PLEOSDRAFT_1035043 – Mitochondrial ATPase complex subunit ATP10, Pleurotus ostreatus [A0A067NVF6]

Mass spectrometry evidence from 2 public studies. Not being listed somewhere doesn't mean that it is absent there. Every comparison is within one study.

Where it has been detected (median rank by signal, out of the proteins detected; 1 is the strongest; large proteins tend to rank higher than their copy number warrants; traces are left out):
- cultured cells; #2700 of 3900 (1 study)

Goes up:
- xylose only vs glucose only as carbon source, in Pleurotus ostreatus mycelium grown in submerged culture: 2.4× (n=2)
- 30% glucose/70% xylose vs glucose only as carbon source, in Pleurotus ostreatus mycelium grown in submerged culture: 1.7× (n=2)